## Knop1 (Lysine-rich nucleolar protein 1), Rattus norvegicus

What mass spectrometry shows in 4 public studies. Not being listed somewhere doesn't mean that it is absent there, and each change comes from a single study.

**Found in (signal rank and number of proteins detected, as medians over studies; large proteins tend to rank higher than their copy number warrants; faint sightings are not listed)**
- R28 cells: no. 1300 of 4200 (1 study)
- heart primordium: no. 1900 of 7200 (1 study)
- primitive heart tube: no. 3000 of 7100 (1 study)
- INS-1E cells: no. 5100 of 10000 (1 study)

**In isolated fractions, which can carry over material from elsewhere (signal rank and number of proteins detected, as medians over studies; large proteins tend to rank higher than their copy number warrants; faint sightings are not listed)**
- INS-1E cells, nucleus: no. 1500 of 9300 (1 study)

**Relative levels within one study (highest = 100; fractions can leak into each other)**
- fractions of INS-1E cells: nucleus 100, membranes 19, whole 12, cytoplasm 3

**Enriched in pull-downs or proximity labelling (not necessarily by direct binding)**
- Cypher-BioID2 pull-down vs BioID2 alone [streptavidin pull-downs of biotinylated proteins from neonatal rat ventricular cardiomyocytes expressing BioID2]: 4.7x (n=3)

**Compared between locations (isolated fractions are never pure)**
- cytoplasm vs total lysate [Rattus norvegicus INS-1E cells]: 6.2x lower (n=3)
- nucleus vs total lysate [Rattus norvegicus INS-1E cells]: 7.7x higher (n=3)